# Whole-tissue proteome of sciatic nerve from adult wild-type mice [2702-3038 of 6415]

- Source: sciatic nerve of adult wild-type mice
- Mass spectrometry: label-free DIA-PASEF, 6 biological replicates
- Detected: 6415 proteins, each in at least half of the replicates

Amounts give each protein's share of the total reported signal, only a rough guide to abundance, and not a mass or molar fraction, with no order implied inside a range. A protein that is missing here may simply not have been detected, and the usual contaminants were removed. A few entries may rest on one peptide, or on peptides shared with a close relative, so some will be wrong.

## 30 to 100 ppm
- Aarsd1 – Alanyl-tRNA editing protein Aarsd1 [Q3THG9]
- Abcf2 – ATP-binding cassette sub-family F member 2 [Q99LE6]
- Abhd16a – Phosphatidylserine lipase ABHD16A [Q9Z1Q2]
- Acsl6 – Long-chain-fatty-acid--CoA ligase 6 [Q91WC3]
- Acss1 – Acetyl-coenzyme A synthetase 2-like, mitochondrial [Q99NB1]
- Adam17 – Disintegrin and metalloproteinase domain-containing protein 17 [Q9Z0F8]
- Afap1 – Actin filament-associated protein 1 [Q80YS6]
- Agpat1 – 1-acyl-sn-glycerol-3-phosphate acyltransferase alpha [O35083]
- Agps – Alkyldihydroxyacetonephosphate synthase, peroxisomal [Q8C0I1]
- Ak5 – Adenylate kinase isoenzyme 5 [Q920P5]
- Aldh3b2 – Aldehyde dehydrogenase family 3 member B2 [E9Q3E1]
- Aldh5a1 – Succinate-semialdehyde dehydrogenase, mitochondrial [Q8BWF0]
- Alkbh3 – Alpha-ketoglutarate-dependent dioxygenase alkB homolog 3 [Q8K1E6]
- Amacr – Alpha-methylacyl-CoA racemase [O09174]
- Ambp – Protein AMBP [Q07456]
- Apba1/Apba2 – Amyloid-beta A4 precursor protein-binding family A member 1 [B2RUJ5]
- Apip – Methylthioribulose-1-phosphate dehydratase [Q9WVQ5]
- Arfgap2 – ADP-ribosylation factor GTPase-activating protein 2 [Q99K28]
- Arfgap3 – ADP-ribosylation factor GTPase-activating protein 3 [Q9D8S3]
- Arl6ip1 – ADP-ribosylation factor-like protein 6-interacting protein 1 [Q9JKW0]
- Armc10 – Armadillo repeat-containing protein 10 [Q9D0L7]
- Atad1 – Outer mitochondrial transmembrane helix translocase [Q9D5T0]
- Atp13a1 – Endoplasmic reticulum transmembrane helix translocase [Q9EPE9]
- Bag6 – Large proline-rich protein BAG6 [Q9Z1R2]
- Bphl – Serine hydrolase BPHL [Q8R164]
- Brsk1 – Serine/threonine-protein kinase BRSK1 [Q5RJI5]
- C1qtnf9 – Complement C1q and tumor necrosis factor-related protein 9 [Q4ZJN1]
- C1sa
- C2cd2 – C2 domain-containing protein 2 [E9Q3C1]
- Camk1d – Calcium/calmodulin-dependent protein kinase type 1D [Q8BW96]
- Cap2 – Adenylyl cyclase-associated protein 2 [Q9CYT6]
- Carns1 – Carnosine synthase 1 [Q6ZPS2]
- Cask – Peripheral plasma membrane protein CASK [O70589]
- Casp8 – Caspase-8 [O89110]
- Cbl – E3 ubiquitin-protein ligase CBL [P22682]
- Ccdc138 – Coiled-coil domain-containing protein 138 [Q0VF22]
- Ccdc22 – Coiled-coil domain-containing protein 22 [Q9JIG7]
- Ccdc43 – Coiled-coil domain-containing protein 43 [Q9CR29]
- Ccdc47 – PAT complex subunit CCDC47 [Q9D024]
- Ccser2 – Serine-rich coiled-coil domain-containing protein 2 [Q3UHI0]
- Cd63 – CD63 antigen [P41731]
- Cd68 – Macrosialin [P31996]
- Cdc42bpb – Serine/threonine-protein kinase MRCK beta [Q7TT50]
- Cdc42se2 – CDC42 small effector protein 2 [Q8BGH7]
- Cdh5 – Cadherin-5 [P55284]
- Cfap36 – Cilia- and flagella-associated protein 36 [Q8C6E0]
- Clint1 – Clathrin interactor 1 [Q99KN9]
- Clip1 – CAP-Gly domain-containing linker protein 1 [Q922J3]
- Cnnm3 – Metal transporter CNNM3 [Q32NY4]
- Cnpy4 – Protein canopy homolog 4 [Q8BQ47]
- Cntnap2 – Contactin-associated protein-like 2 [Q9CPW0]
- Col3a1 – Collagen alpha-1(III) chain [P08121]
- Cox17 – Cytochrome c oxidase copper chaperone [P56394]
- Cplx1 – Complexin-1 [P63040]
- Cpn1 – Carboxypeptidase N catalytic chain [Q9JJN5]
- Cpn2 – Carboxypeptidase N subunit 2 [Q9DBB9]
- Cpq – Carboxypeptidase Q [Q9WVJ3]
- Cpt1b – Carnitine O-palmitoyltransferase 1, muscle isoform [Q924X2]
- Crot – Peroxisomal carnitine O-octanoyltransferase [Q9DC50]
- Csnk1a1 – Casein kinase I isoform alpha [Q8BK63]
- Cuedc2 – CUE domain-containing protein 2 [Q9CXX9]
- Cyb5r2 – NADH-cytochrome b5 reductase 2 [Q3KNK3]
- Dctn5 – Dynactin subunit 5 [Q9QZB9]
- Dcun1d1 – DCN1-like protein 1 [Q9QZ73]
- Ddc – Aromatic-L-amino-acid decarboxylase [O88533]
- Ddx21 – Nucleolar RNA helicase 2 [Q9JIK5]
- Dhcr24 – Delta(24)-sterol reductase [Q8VCH6]
- Dhcr7 – 7-dehydrocholesterol reductase [O88455]
- Dhx36 – ATP-dependent DNA/RNA helicase DHX36 [Q8VHK9]
- Dlg4 – Disks large homolog 4 [Q62108]
- Dlgap4 – Disks large-associated protein 4 [B1AZP2]
- Dnajc7 – DnaJ homolog subfamily C member 7 [Q9QYI3]
- Dph2 – 2-(3-amino-3-carboxypropyl)histidine synthase subunit 2 [Q9CR25]
- Dpp7 – Dipeptidyl peptidase 2 [Q9ET22]
- Dpp8 – Dipeptidyl peptidase 8 [Q80YA7]
- Dr1 – Protein Dr1 [Q91WV0]
- Dtd1 – D-aminoacyl-tRNA deacylase 1 [Q9DD18]
- Dusp14 – Dual specificity protein phosphatase 14 [Q9JLY7]
- Ear1/Ear2 – Eosinophil cationic protein 1 [P97426]
- Edc4 – Enhancer of mRNA-decapping protein 4 [Q3UJB9]
- Eepd1 – Endonuclease/exonuclease/phosphatase family domain-containing protein 1 [Q3TGW2]
- Efemp2 – EGF-containing fibulin-like extracellular matrix protein 2 [Q9WVJ9]
- Eif2b2 – Translation initiation factor eIF2B subunit beta [Q99LD9]
- Eif5b – Eukaryotic translation initiation factor 5B [Q05D44]
- Elmo2 – Engulfment and cell motility protein 2 [Q8BHL5]
- Emc2 – ER membrane protein complex subunit 2 [Q9CRD2]
- Emc8 – ER membrane protein complex subunit 8 [O70378]
- Emilin1 – EMILIN-1 [Q99K41]
- Enah – Protein enabled homolog [Q03173]
- Engase – Cytosolic endo-beta-N-acetylglucosaminidase [Q8BX80]
- Epb42 – Protein 4.2 [P49222]
- Erap1 – Endoplasmic reticulum aminopeptidase 1 [Q9EQH2]
- Eri3 – ERI1 exoribonuclease 3 [Q8C460]
- Ero1a – ERO1-like protein alpha [Q8R180]
- Ethe1 – Persulfide dioxygenase ETHE1, mitochondrial [Q9DCM0]
- Exoc8 – Exocyst complex component 8 [Q6PGF7]
- F10 – Coagulation factor X [O88947]
- F13b – Coagulation factor XIII B chain [Q07968]
- Faf2 – FAS-associated factor 2 [Q3TDN2]
- Fam114a1 – Protein Noxp20 [Q9D281]
- Fam114a2 – Protein FAM114A2 [Q8VE88]
- FAM120A – Constitutive coactivator of PPAR-gamma-like protein 1 [Q6A0A9]
- Fip1l1 – Pre-mRNA 3'-end-processing factor FIP1 [Q9D824]
- Fkbp9 – Peptidyl-prolyl cis-trans isomerase FKBP9 [Q9Z247]
- Flad1 – FAD synthase [Q8R123]
- Fmo5 – Flavin-containing monooxygenase 5 [P97872]
- Fundc2 – FUN14 domain-containing protein 2 [Q9D6K8]
- Fut8 – Alpha-(1,6)-fucosyltransferase [Q9WTS2]
- Fxr1 – RNA-binding protein FXR1 [Q61584]
- Fxyd7 – FXYD domain-containing ion transport regulator 7 [P59648]
- Gale – UDP-glucose 4-epimerase [Q8R059]
- Gap43 – Neuromodulin [P06837]
- Gcn1 – Stalled ribosome sensor GCN1 [E9PVA8]
- Gdpd1 – Lysophospholipase D GDPD1 [Q9CRY7]
- Gfm1 – Elongation factor G, mitochondrial [Q8K0D5]
- Gfpt1 – Glutamine--fructose-6-phosphate aminotransferase [isomerizing] 1 [P47856]
- Glg1 – Golgi apparatus protein 1 [Q61543]
- Gmppa – Mannose-1-phosphate guanylyltransferase regulatory subunit alpha [Q922H4]
- Gng3 – Guanine nucleotide-binding protein G(I)/G(S)/G(O) subunit gamma-3 [P63216]
- Gnl1 – Guanine nucleotide-binding protein-like 1 [P36916]
- Gnpda1 – Glucosamine-6-phosphate deaminase 1 [O88958]
- Golga7 – Golgin subfamily A member 7 [Q91W53]
- Gpat3 – Glycerol-3-phosphate acyltransferase 3 [Q8C0N2]
- Gtf2i – General transcription factor II-I [Q9ESZ8]
- Hars2 – Histidine--tRNA ligase, mitochondrial [Q99KK9]
- Hk2 – Hexokinase-2 [O08528]
- Hmox2 – Heme oxygenase 2 [O70252]
- Hnmt – Histamine N-methyltransferase [Q91VF2]
- Hsdl1 – Inactive hydroxysteroid dehydrogenase-like protein 1 [Q8BTX9]
- Icam1 – Intercellular adhesion molecule 1 [P13597]
- Iffo1 – Non-homologous end joining factor IFFO1 [Q8BXL9]
- Ighv1-61/Ighv1-62-3/Ighv1-72 – Ig heavy chain V region 3 [P01749]
- Il6st – Interleukin-6 receptor subunit beta [Q00560]
- Inpp4a – Inositol polyphosphate-4-phosphatase type I A [Q9EPW0]
- Ipo4 – Importin-4 [Q8VI75]
- Iqsec1 – IQ motif and SEC7 domain-containing protein 1 [Q8R0S2]
- Isca2 – Iron-sulfur cluster assembly 2 homolog, mitochondrial [Q9DCB8]
- Isoc2a – Isochorismatase domain-containing protein 2A [P85094]
- Itfg1 – T-cell immunomodulatory protein [Q99KW9]
- Itgb2 – Integrin beta-2 [P11835]
- Itsn1 – Intersectin-1 [Q9Z0R4]
- Jph2 – Junctophilin-2 [Q9ET78]
- Kif3c – Kinesin-like protein KIF3C [O35066]
- Lancl3 – LanC-like protein 3 [Q8CD19]
- Lemd2 – LEM domain-containing protein 2 [Q6DVA0]
- Lgi2 – Leucine-rich repeat LGI family member 2 [Q8K4Z0]
- Litaf – Lipopolysaccharide-induced tumor necrosis factor-alpha factor homolog [Q9JLJ0]
- Llgl1 – Lethal(2) giant larvae protein homolog 1 [Q80Y17]
- Lpar1 – Lysophosphatidic acid receptor 1 [P61793]
- Lsm3 – U6 snRNA-associated Sm-like protein LSm3 [P62311]
- Luc7l2 – Putative RNA-binding protein Luc7-like 2 [Q7TNC4]
- Lyz2 – Lysozyme C-2 [P08905]
- Maged1 – Melanoma-associated antigen D1 [Q9QYH6]
- Magi2 – Membrane-associated guanylate kinase, WW and PDZ domain-containing protein 2 [Q9WVQ1]
- Map1lc3b – Microtubule-associated protein 1 light chain 3 beta [Q9CQV6]
- Mapkapk2 – MAP kinase-activated protein kinase 2 [P49138]
- Mblac2 – Acyl-coenzyme A thioesterase MBLAC2 [Q8BL86]
- Mcee – Methylmalonyl-CoA epimerase, mitochondrial [Q9D1I5]
- Mcu – Calcium uniporter protein, mitochondrial [Q3UMR5]
- Mfap2 – Microfibrillar-associated protein 2 [P55002]
- Mgst3 – Glutathione S-transferase 3, mitochondrial [Q9CPU4]
- Mindy1 – Ubiquitin carboxyl-terminal hydrolase MINDY-1 [Q76LS9]
- Mmab – Corrinoid adenosyltransferase MMAB [Q9D273]
- Mmp2 – 72 kDa type IV collagenase [P33434]
- Mob4 – MOB-like protein phocein [Q6PEB6]
- Mpc1 – Mitochondrial pyruvate carrier 1 [P63030]
- Mpdu1 – Mannose-P-dolichol utilization defect 1 protein [Q9R0Q9]
- Mrpl18 – Large ribosomal subunit protein uL18m [Q9CQL5]
- Mrpl22 – Large ribosomal subunit protein uL22m [Q8BU88]
- Mtmr12 – Myotubularin-related protein 12 [Q80TA6]
- Mtmr2 – Phosphatidylinositol-3,5-bisphosphate 3-phosphatase MTMR2 [Q9Z2D1]
- Mtnd3
- Mup2 – Major urinary protein 2 [P11589]
- Mup20 – Major urinary protein 20 [Q5FW60]
- Mxra8 – Matrix remodeling-associated protein 8 [Q9DBV4]
- Mydgf – Myeloid-derived growth factor [Q9CPT4]
- Myo6 – Unconventional myosin-VI [Q64331]
- Myoc – Myocilin [O70624]
- Naa15 – N-alpha-acetyltransferase 15, NatA auxiliary subunit [Q80UM3]
- Necab1 – N-terminal EF-hand calcium-binding protein 1 [Q8BG18]
- Nek1 – Serine/threonine-protein kinase Nek1 [P51954]
- Nfkb1 – Nuclear factor NF-kappa-B p105 subunit [P25799]
- Nop58 – Nucleolar protein 58 [Q6DFW4]
- Nr2f2 – COUP transcription factor 2 [P43135]
- Nxn – Nucleoredoxin [P97346]
- Oga – Protein O-GlcNAcase [Q9EQQ9]
- Ostc – Oligosaccharyltransferase complex subunit OSTC [Q78XF5]
- Paip1 – Polyadenylate-binding protein-interacting protein 1 [Q8VE62]
- Paox – Peroxisomal N(1)-acetyl-spermine/spermidine oxidase [Q8C0L6]
- Papss2 – Bifunctional 3'-phosphoadenosine 5'-phosphosulfate synthase 2 [O88428]
- Parp3 – Protein mono-ADP-ribosyltransferase PARP3 [Q3ULW8]
- Pawr – PRKC apoptosis WT1 regulator protein [Q925B0]
- Pcsk1n – ProSAAS [Q9QXV0]
- Pctp – Phosphatidylcholine transfer protein [P53808]
- Pcyt1a – Choline-phosphate cytidylyltransferase A [P49586]
- Pdk2 – [Pyruvate dehydrogenase (acetyl-transferring)] kinase isozyme 2, mitochondrial [Q9JK42]
- Pecam1 – Platelet endothelial cell adhesion molecule [Q08481]
- Pi4ka – Phosphatidylinositol 4-kinase alpha [E9Q3L2]
- Pik3r4 – Phosphoinositide 3-kinase regulatory subunit 4 [Q8VD65]
- Pin4 – Peptidyl-prolyl cis-trans isomerase NIMA-interacting 4 [Q9CWW6]
- Pitpnb – Phosphatidylinositol transfer protein beta isoform [P53811]
- Pitpnc1 – Cytoplasmic phosphatidylinositol transfer protein 1 [Q8K4R4]
- Plbd1 – Phospholipase B-like 1 [Q8VCI0]
- Plbd2 – Putative phospholipase B-like 2 [Q3TCN2]
- Plcg1 – 1-phosphatidylinositol 4,5-bisphosphate phosphodiesterase gamma-1 [Q62077]
- Plp2 – Proteolipid protein 2 [Q9R1Q7]
- Plvap – Plasmalemma vesicle-associated protein [Q91VC4]
- Plxnb3 – Plexin-B3 [Q9QY40]
- Pmpca – Mitochondrial-processing peptidase subunit alpha [Q9DC61]
- Poglut1 – Protein O-glucosyltransferase 1 [Q8BYB9]
- Ppic – Peptidyl-prolyl cis-trans isomerase C [P30412]
- Ppl – Periplakin [Q9R269]
- Ppm1g – Protein phosphatase 1G [Q61074]
- Ppm1l – Protein phosphatase 1L [Q8BHN0]
- Ppp1r13l – RelA-associated inhibitor [Q5I1X5]
- Ppp2ca – Serine/threonine-protein phosphatase 2A catalytic subunit alpha isoform [P63330]
- Ppp4c – Serine/threonine-protein phosphatase 4 catalytic subunit [P97470]
- Prkag2 – 5'-AMP-activated protein kinase subunit gamma-2 [Q91WG5]
- Prmt5 – Protein arginine N-methyltransferase 5 [Q8CIG8]
- Prodh – Proline dehydrogenase 1, mitochondrial [Q9WU79]
- Prorsd1 – Prolyl-tRNA synthetase associated domain-containing protein 1 [Q9D820]
- Prps2 – Ribose-phosphate pyrophosphokinase 2 [Q9CS42]
- Prrx1 – Paired mesoderm homeobox protein 1 [P63013]
- Psmb9
- Psph – Phosphoserine phosphatase [Q99LS3]
- Ptbp3 – Polypyrimidine tract-binding protein 3 [Q8BHD7]
- Pten – Phosphatidylinositol 3,4,5-trisphosphate 3-phosphatase and dual-specificity protein phosphatase PTEN [O08586]
- Ptpra – Receptor-type tyrosine-protein phosphatase alpha [P18052]
- Pts – 6-pyruvoyl tetrahydrobiopterin synthase [Q9R1Z7]
- Rab23 – Ras-related protein Rab-23 [P35288]
- Rab28 – Ras-related protein Rab-28 [Q99KL7]
- Rab4a – Ras-related protein Rab-4A [P56371]
- Rabgef1 – Rab5 GDP/GTP exchange factor [Q9JM13]
- Radil – Ras-associating and dilute domain-containing protein [Q69Z89]
- Ralgapa1 – Ral GTPase-activating protein subunit alpha-1 [Q6GYP7]
- Ralgapb – Ral GTPase-activating protein subunit beta [Q8BQZ4]
- Ranbp2 – E3 SUMO-protein ligase RanBP2 [Q9ERU9]
- Ranbp3 – Ran-binding protein 3 [Q9CT10]
- Rap1gap – Rap1 GTPase-activating protein 1 [A2ALS5]
- Rap1gap2 – Rap1 GTPase-activating protein 2 [Q5SVL6]
- Rapgef4 – Rap guanine nucleotide exchange factor 4 [Q9EQZ6]
- Rbm39 – RNA-binding protein 39 [Q8VH51]
- Rcc2 – Protein RCC2 [Q8BK67]
- Rcn2 – Reticulocalbin-2 [Q8BP92]
- Renbp – N-acylglucosamine 2-epimerase [P82343]
- Rer1 – Protein RER1 [Q9CQU3]
- Rgcc – Regulator of cell cycle RGCC [Q9DBX1]
- RO60 – RNA-binding protein Ro60 [O08848]
- Rogdi – Protein rogdi homolog [Q3TDK6]
- Rpl32 – Large ribosomal subunit protein eL32 [P62911]
- Rpl36a – Large ribosomal subunit protein eL42 [P83882]
- Sar1b – Small COPII coat GTPase SAR1B [Q9CQC9]
- Sardh – Sarcosine dehydrogenase, mitochondrial [Q99LB7]
- Scamp1 – Secretory carrier-associated membrane protein 1 [Q8K021]
- Scly – Selenocysteine lyase [Q9JLI6]
- Scpep1 – Retinoid-inducible serine carboxypeptidase [Q920A5]
- Scrib – Protein scribble homolog [Q80U72]
- Sec61a1 – Protein transport protein Sec61 subunit alpha isoform 1 [P61620]
- Selenop – Selenoprotein P [P70274]
- Sema4b – Semaphorin-4B [Q62179]
- Sephs1 – Selenide, water dikinase 1 [Q8BH69]
- Septin3 – Neuronal-specific septin-3 [Q9Z1S5]
- Sh3d19 – SH3 domain-containing protein 19 [Q91X43]
- Sh3kbp1 – SH3 domain-containing kinase-binding protein 1 [Q8R550]
- Sh3pxd2a – SH3 and PX domain-containing protein 2A [O89032]
- Shoc2 – Leucine-rich repeat protein SHOC-2 [O88520]
- Slc1a2 – Excitatory amino acid transporter 2 [P43006]
- Slc29a1 – Equilibrative nucleoside transporter 1 [Q9JIM1]
- Slc4a4 – Electrogenic sodium bicarbonate cotransporter 1 [O88343]
- Smarca5 – SWI/SNF-related matrix-associated actin-dependent regulator of chromatin subfamily A member 5 [Q91ZW3]
- Snapin – SNARE-associated protein Snapin [Q9Z266]
- Snrpa1 – U2 small nuclear ribonucleoprotein A' [P57784]
- Snx9 – Sorting nexin-9 [Q91VH2]
- Sos1 – Son of sevenless homolog 1 [Q62245]
- Spcs2 – Signal peptidase complex subunit 2 [Q9CYN2]
- Specc1 – Cytospin-B [Q5SXY1]
- Spock2 – Testican-2 [Q9ER58]
- Spta1 – Spectrin alpha chain, erythrocytic 1 [P08032]
- Srp14 – Signal recognition particle 14 kDa protein [P16254]
- Srp68 – Signal recognition particle subunit SRP68 [Q8BMA6]
- Stard5 – StAR-related lipid transfer protein 5 [Q9EPQ7]
- Stat6 – Signal transducer and transcription activator 6 [P52633]
- Stk10 – Serine/threonine-protein kinase 10 [O55098]
- Stk3 – Serine/threonine-protein kinase 3 [Q9JI10]
- Stmn2 – Stathmin-2 [P55821]
- Strn3 – Striatin-3 [Q9ERG2]
- Sun1 – SUN domain-containing protein 1 [Q9D666]
- Svil – Supervillin [Q8K4L3]
- Syne2 – Nesprin-2 [Q6ZWQ0]
- Synpo2l – Synaptopodin 2-like protein [Q8BWB1]
- Tbc1d9b – TBC1 domain family member 9B [Q5SVR0]
- Tfam – Transcription factor A, mitochondrial [P40630]
- Tfrc – Transferrin receptor protein 1 [Q62351]
- Tgfbr2 – TGF-beta receptor type-2 [Q62312]
- Them4 – Acyl-coenzyme A thioesterase THEM4 [Q3UUI3]
- Thrsp – Thyroid hormone-inducible hepatic protein [Q62264]
- Thtpa – Thiamine-triphosphatase [Q8JZL3]
- Timm23 – Mitochondrial import inner membrane translocase subunit Tim23 [Q9WTQ8]
- Tkfc – Triokinase/FMN cyclase [Q8VC30]
- Tmem126a – Transmembrane protein 126A [Q9D8Y1]
- Tmem19 – Transmembrane protein 19 [Q91W52]
- Tmem33 – Transmembrane protein 33 [Q9CR67]
- Tmlhe – Trimethyllysine dioxygenase, mitochondrial [Q91ZE0]
- Top2b – DNA topoisomerase 2-beta [Q64511]
- Tprg1l – Tumor protein p63-regulated gene 1-like protein [Q9DBS2]
- Tra2b – Transformer-2 protein homolog beta [P62996]
- Trappc11 – Trafficking protein particle complex subunit 11 [B2RXC1]
- Trim3 – Tripartite motif-containing protein 3 [Q9R1R2]
- Triobp – TRIO and F-actin-binding protein [Q99KW3]
- Ttc38 – Tetratricopeptide repeat protein 38 [A3KMP2]
- Uba3 – NEDD8-activating enzyme E1 catalytic subunit [Q8C878]
- Ube3a – Ubiquitin-protein ligase E3A [O08759]
- Ube4a – Ubiquitin conjugation factor E4 A [E9Q735]
- Uchl5 – Ubiquitin carboxyl-terminal hydrolase isozyme L5 [Q9WUP7]
- Umps – Uridine 5'-monophosphate synthase [P13439]
- Unc45a – Protein unc-45 homolog A [Q99KD5]
- Uqcc2 – Ubiquinol-cytochrome c reductase complex assembly factor 2 [Q9CQY6]
- Uros – Uroporphyrinogen-III synthase [P51163]
- Usp24 – Ubiquitin carboxyl-terminal hydrolase 24 [B1AY13]
- Usp8 – Ubiquitin carboxyl-terminal hydrolase 8 [Q80U87]
- Vamp8 – Vesicle-associated membrane protein 8 [O70404]
- Vma21 – Vacuolar ATPase assembly integral membrane protein Vma21 [Q78T54]
- Vnn1 – Pantetheinase [Q9Z0K8]
- Vps11 – Vacuolar protein sorting-associated protein 11 homolog [Q91W86]
- Vps13c – Intermembrane lipid transfer protein VPS13C [Q8BX70]
- Vps33a – Vacuolar protein sorting-associated protein 33A [Q9D2N9]
- Vps45 – Vacuolar protein sorting-associated protein 45 [P97390]
- Vps52 – Vacuolar protein sorting-associated protein 52 homolog [Q8C754]
- Washc2 – WASH complex subunit 2 [Q6PGL7]
- Wdfy3 – WD repeat and FYVE domain-containing protein 3 [Q6VNB8]
- Wdr45 – WD repeat domain phosphoinositide-interacting protein 4 [Q91VM3]
- Wdr48 – WD repeat-containing protein 48 [Q8BH57]
- Wdr54 – WD repeat-containing protein 54 [Q9R0D8]
- Wnk1 – Serine/threonine-protein kinase WNK1 [P83741]
- Wwp1 – NEDD4-like E3 ubiquitin-protein ligase WWP1 [Q8BZZ3]
- Yap1 – Transcriptional coactivator YAP1 [P46938]
- Yme1l1 – ATP-dependent zinc metalloprotease YME1L1 [O88967]